## Ketone bodies and mevalonate-pathway metabolites in healthy human left ventricle

Left ventricular muscle from unused donor hearts without cardiac disease was snap frozen at harvest. It was analysed with a small targeted LC-MS/MS panel covering ketone bodies, pyruvate and intermediates of the mevalonate pathway. The heart takes up ketone bodies from the blood and oxidizes them for energy.

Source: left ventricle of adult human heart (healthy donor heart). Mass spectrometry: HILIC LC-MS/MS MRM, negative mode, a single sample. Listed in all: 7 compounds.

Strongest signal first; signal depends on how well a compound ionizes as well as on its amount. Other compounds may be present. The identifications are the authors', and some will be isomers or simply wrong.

1. 3-Hydroxybutyric acid
2. Mevalonic acid
3. Acetoacetic acid
4. Acetyl-CoA
5. Pyruvic acid
6. HMG-CoA
7. Acetoacetyl-CoA

3-Hydroxybutyrate gives by far the strongest signal, with mevalonate and acetoacetate next. The CoA thioesters acetyl-CoA, HMG-CoA and acetoacetyl-CoA give only weak signals.